Title: NF2 NF2, moesin-ezrin-radixin like (MERLIN) tumor suppressor, Sus scrofa [A0A287A495]

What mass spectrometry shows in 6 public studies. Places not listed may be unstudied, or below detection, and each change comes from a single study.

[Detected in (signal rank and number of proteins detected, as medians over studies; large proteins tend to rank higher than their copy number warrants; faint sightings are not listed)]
caudate nucleus | no. 820 of 5100 (1 study)
anterior pituitary cells | no. 3100 of 6400 (1 study)
endometrium | no. 3300 of 5100 (1 study)
pancreas | no. 3900 of 6000 (1 study)
pituitary gland | no. 4300 of 6400 (1 study)
pancreatic ductal organoids | no. 5600 of 8300 (1 study)